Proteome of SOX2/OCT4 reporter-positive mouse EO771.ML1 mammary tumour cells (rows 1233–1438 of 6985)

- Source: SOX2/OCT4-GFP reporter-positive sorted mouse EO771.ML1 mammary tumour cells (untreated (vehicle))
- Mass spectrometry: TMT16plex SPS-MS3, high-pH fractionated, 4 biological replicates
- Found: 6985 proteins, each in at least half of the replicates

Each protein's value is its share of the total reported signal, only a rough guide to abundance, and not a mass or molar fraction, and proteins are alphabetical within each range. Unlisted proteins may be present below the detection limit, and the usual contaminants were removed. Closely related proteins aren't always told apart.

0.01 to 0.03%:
- Aamp, Angio-associated migratory protein
- Abcd3, Uncharacterized protein
- Acsl1, Long-chain-fatty-acid--CoA ligase 1
- Actl6a, Actin-like 6A, isoform CRA_a
- Actr1a, Alpha-centractin
- Actr2, Actin-related protein 2
- Ahcyl1, S-adenosylhomocysteine hydrolase-like protein 1
- Akr1b8, Aldose reductase-related protein 2
- Anp32e, Acidic leucine-rich nuclear phosphoprotein 32 family member E
- Anxa11, Annexin A11
- Anxa7, Annexin
- Ap2a2, AP-2 complex subunit alpha
- Ap2m1, Adaptor protein complex AP-2, mu1
- Arfgap1, ADP-ribosylation factor GTPase-activating protein 1
- Arfip1, Arfaptin-1
- Arhgef40, Rho guanine nucleotide exchange factor 40
- Armt1, Damage-control phosphatase ARMT1
- Atp5f1, ATP synthase subunit b
- Atxn2, Ataxin-2
- Bag3, BCL2-associated athanogene 3
- Bin1, Bin1 protein
- Bms1, Bms1-type G domain-containing protein
- Capza1, F-actin-capping protein subunit alpha
- Cat, Catalase
- Cdc23, Cell division cycle protein 23 homolog
- Cdkn2aip, CDKN2A-interacting protein
- Ckap2, Cytoskeleton-associated protein 2
- Clic4, Chloride intracellular channel protein 4
- Clip2, CAP-Gly domain-containing linker protein 2
- Clpx, ATP-dependent Clp protease ATP-binding subunit clpX-like, mitochondrial
- Cnn3, Calponin-3
- Cpsf2, Cleavage and polyadenylation specificity factor subunit 2
- Csnk2b, Casein kinase II subunit beta
- Ddx47, DEAD (Asp-Glu-Ala-Asp) box polypeptide 47
- Dek, Protein DEK
- Dennd4c, DENN domain-containing protein 4C
- Dlat, Dihydrolipoyllysine-residue acetyltransferase component of pyruvate dehydrogenase complex, mitochondrial
- Dlg1, Disks large homolog 1
- Dlgap5, Uncharacterized protein
- Dnajc3, Uncharacterized protein
- Dnajc8, DnaJ (Hsp40) homolog, subfamily C, member 8
- Dnajc9, DnaJ homolog subfamily C member 9
- Drg1, Developmentally-regulated GTP-binding protein 1
- Drg2, Developmentally-regulated GTP-binding protein 2
- Dynll2, Dynein light chain 2, cytoplasmic
- Eci1, Enoyl-CoA delta isomerase 1, mitochondrial
- Ehd2, EH domain-containing protein 2
- Eng, Endoglin
- Eppk1, Epiplakin
- Eps15, Epidermal growth factor receptor substrate 15
- Erbb2ip, Erbb2 interacting protein
- Ercc6l, DNA excision repair protein ERCC-6-like
- Esf1, ESF1, nucleolar pre-rRNA processing protein, homolog (S. cerevisiae)
- Exoc7, Exocyst complex component 7
- Fam98b, Protein FAM98B
- Fanci, Fanconi anemia group I protein homolog
- Fen1, Flap endonuclease 1
- Fkbp15, FK506-binding protein 15
- Fkbp3, Peptidyl-prolyl cis-trans isomerase FKBP3
- Fndc3a, Fibronectin type-III domain-containing protein 3A
- Ftsj3, pre-rRNA 2'-O-ribose RNA methyltransferase FTSJ3
- Gba1, Lysosomal acid glucosylceramidase
- Gbe1, 1,4-alpha-glucan-branching enzyme
- Gbp7, Guanylate-binding protein 7
- Gcc2, GRIP and coiled-coil domain-containing protein 2
- Gemin4, Gem (Nuclear organelle) associated protein 4
- Gigyf2, GRB10-interacting GYF protein 2
- Gnpda1, Glucosamine-6-phosphate deaminase 1
- Gpd1l, Glycerol-3-phosphate dehydrogenase 1-like protein
- Grn, Uncharacterized protein
- Grpel1, GrpE protein homolog
- Gtf2e2, General transcription factor IIE subunit 2
- Gtf3c1, General transcription factor 3C polypeptide 1
- H1-2, Histone H1.2
- Hars1, Histidine--tRNA ligase, cytoplasmic
- Hdac1, Histone deacetylase 1
- Hmox2, Heme oxygenase
- Hpf1, Histone PARylation factor 1
- Hsd17b10, 3-hydroxyacyl-CoA dehydrogenase type-2
- Hsd17b4, Peroxisomal multifunctional enzyme type 2
- Ifit1, Antiviral innate immune response effector IFIT1
- Ik, Protein Red
- Impdh1, Inosine-5'-monophosphate dehydrogenase 1
- IntS13, Integrator complex subunit 13
- Ints3, Integrator complex subunit 3
- Irgm1, Immunity related GTPase m1
- Itga5, Integrin alpha 5 (Fibronectin receptor alpha)
- Itpa, Inosine triphosphate pyrophosphatase
- Ivd, Isovaleryl-CoA dehydrogenase, mitochondrial
- Kdm1a, Lysine-specific histone demethylase
- Kidins220, Kinase D-interacting substrate 220
- Kif2c, Kinesin-like protein KIF2C
- Kirrel1, Kin of IRRE-like protein 1
- Klhdc4, Kelch domain containing 4, isoform CRA_a
- Larp7, La-related protein 7
- Lmo7, LIM domain only 7
- Lnpep, Leucyl-cystinyl aminopeptidase
- Lrrc40, Leucine rich repeat containing 40, isoform CRA_a
- Lrrc59, Leucine-rich repeat-containing protein 59
- Map4k4, Mitogen-activated protein kinase kinase kinase kinase 4
- Mapk14, Mitogen-activated protein kinase 14
- Mark2, Non-specific serine/threonine protein kinase
- Mat2a, S-adenosylmethionine synthase
- Me1, Malic enzyme
- Met, Hepatocyte growth factor receptor
- Mlec, Malectin
- Mrps27, Small ribosomal subunit protein mS27
- Mrps31, Small ribosomal subunit protein mS31
- Mrps9, Small ribosomal subunit protein uS9m
- Mtap, S-methyl-5'-thioadenosine phosphorylase
- Naa50, N-alpha-acetyltransferase 50
- Napa, Alpha-soluble NSF attachment protein
- Nisch, Nischarin
- Nkrf, NF-kappa-B-repressing factor
- Nmi, N-myc-interactor
- Noa1, Nitric oxide-associated protein 1
- Nsfl1c, NSFL1 cofactor p47
- Nub1, RIKEN cDNA 6330412F12, isoform CRA_e
- Nutf2, Nuclear transport factor 2
- Oas3, 2'-5'-oligoadenylate synthase 3
- Oga, Protein O-GlcNAcase
- OTTMUSWSBG00059279, Proteasome activator complex subunit 2
- Parp3, Protein mono-ADP-ribosyltransferase PARP3
- Parp9, Protein mono-ADP-ribosyltransferase PARP9
- Pdha1, Pyruvate dehydrogenase E1 component subunit alpha
- Pdk3, Protein-serine/threonine kinase
- Pdlim5, PDZ and LIM domain protein 5
- Pfkm, ATP-dependent 6-phosphofructokinase, muscle type
- Picalm, MKIAA4114 protein
- Pikfyve, 1-phosphatidylinositol 3-phosphate 5-kinase
- Pip4k2b, Phosphatidylinositol 5-phosphate 4-kinase type-2 beta
- Plod2, Fe2OG dioxygenase domain-containing protein
- Plod3, Multifunctional procollagen lysine hydroxylase and glycosyltransferase LH3
- Pml, Promyelocytic leukemia
- Pmpca, Uncharacterized protein
- Pnp, Purine nucleoside phosphorylase
- Ppie, Peptidyl-prolyl cis-trans isomerase E
- Ppp2ca, Serine/threonine-protein phosphatase 2A catalytic subunit alpha isoform
- Ppp4r1, Serine/threonine-protein phosphatase 4 regulatory subunit 1
- Ppp5c, Serine/threonine-protein phosphatase 5
- Prp4k, Serine/threonine-protein kinase PRP4 homolog
- Prpf19, Pre-mRNA-processing factor 19
- Prpf4, PRP4 pre-mRNA processing factor 4 homolog (Yeast)
- Prpsap1, MCG6846, isoform CRA_c
- Psma2, Proteasome subunit alpha type-2
- Psmb4, Proteasome subunit beta type-4
- Psmd7, 26S proteasome non-ATPase regulatory subunit 7
- Psme3, Proteaseome (Prosome, macropain) 28 subunit, 3
- Ptk7, Inactive tyrosine-protein kinase 7
- Ptma, Prothymosin alpha
- Ptpa, Serine/threonine-protein phosphatase 2A activator
- Pum1, Pumilio homolog 1
- Pus7, Pseudouridylate synthase 7 homolog
- Pwp2, Periodic tryptophan protein 2 homolog
- Rab2a, RAB2, member RAS oncogene family
- Rab31, RAB31, member RAS oncogene family
- Rab6a, Ras-related protein Rab-6A
- Ranbp1, RanBD1 domain-containing protein
- Rhoa, Transforming protein RhoA
- Rhog, Ras homolog gene family, member G
- Rhox2e, Reproductive homeobox 2A
- Rictor, Rapamycin-insensitive companion of mTOR
- Rpl11, Rpl11 protein
- Rpl22, Large ribosomal subunit protein eL22
- Rps11, Small ribosomal subunit protein uS17
- Rps14, Ribosomal protein S14
- Rps15, Uncharacterized protein
- Rps16-ps2, Rps16 protein
- Rragc, Ras-related GTP-binding protein C
- Rsl1d1, Ribosomal L1 domain-containing protein 1
- Samm50, Sorting and assembly machinery component 50 homolog
- Sbds, Ribosome maturation protein SBDS
- Scaf11, SR-related CTD-associated factor 11
- Sdhb, Succinate dehydrogenase [ubiquinone] iron-sulfur subunit, mitochondrial
- Sec13, Protein SEC13 homolog
- Sec61a1, Protein transport protein Sec61 subunit alpha isoform 1
- Septin2, Septin-2
- Serinc1, Axotomy induced glycoprotein 2
- Slc12a7, Solute carrier family 12, member 7
- Slc25a12, Electrogenic aspartate/glutamate antiporter SLC25A12, mitochondrial
- Slc4a1ap, Solute carrier family 4 (anion exchanger), member 1, adaptor protein
- Smek1, Serine/threonine-protein phosphatase 4 regulatory subunit 3A
- Snap23, Synaptosomal-associated protein 23
- Spdl1, Protein Spindly
- Specc1, Cytospin-B
- Spg20, Spastic paraplegia 20, spartin (Troyer syndrome) homolog (Human), isoform CRA_b
- Srgap2, SLIT-ROBO Rho GTPase-activating protein 2
- Srpk2, SRSF protein kinase 2
- Stam2, Signal transducing adapter molecule 2
- Stat2, Signal transducer and activator of transcription
- Tgoln1, Trans-Golgi network integral membrane protein 1
- Thoc5, THO complex subunit 5 homolog
- Timm44, Mitochondrial import inner membrane translocase subunit TIM44
- Tjp2, Tight junction protein ZO-2
- Tmx3, Protein disulfide-isomerase TMX3
- Tomm34, Mitochondrial import receptor subunit TOM34
- Tpm4, Tropomyosin alpha-4 chain
- Trim21, E3 ubiquitin-protein ligase TRIM21
- Ttll12, Tubulin--tyrosine ligase-like protein 12
- Ugdh, UDP-glucose 6-dehydrogenase
- Ugp2, UTP--glucose-1-phosphate uridylyltransferase
- Unc45a, Protein unc-45 homolog A
- Urb2, URB2 ribosome biogenesis 2 homolog (S. cerevisiae)
- Wdr12, Ribosome biogenesis protein WDR12
- Wdr33, pre-mRNA 3' end processing protein WDR33
- Ythdf3, YTH domain-containing family protein 3